met-5 (Homoserine O-acetyltransferase), Neurospora crassa [Q1K8F9]

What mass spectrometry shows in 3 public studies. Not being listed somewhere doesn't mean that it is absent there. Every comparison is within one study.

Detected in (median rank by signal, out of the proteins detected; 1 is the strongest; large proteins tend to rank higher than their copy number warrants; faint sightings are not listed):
  cultured cells; no. 1300 of 3200 (2 studies, 1100 to 1500)
  mycelium; no. 1800 of 3600 (1 study)
  conidia; no. 2300 of 3600 (1 study)